Title: Adaptor protein complex AP-3 small chain sigma3 (or) in Drosophila melanogaster

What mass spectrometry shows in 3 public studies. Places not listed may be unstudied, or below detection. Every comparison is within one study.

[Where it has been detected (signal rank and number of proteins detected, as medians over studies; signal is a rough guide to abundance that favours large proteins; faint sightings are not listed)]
- prepupa [no. 2400 of 6900 (1 study)]
- larva [no. 2200 of 5000 (1 study)]

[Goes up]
- dissected guts of adult female Drosophila melanogaster | P. entomophila infection (16 h) vs uninfected | 1.7× (n=5)

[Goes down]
- Drosophila S2R+ cells | Fl(2)d knockdown vs lacZ control knockdown | 1.5× (n=4)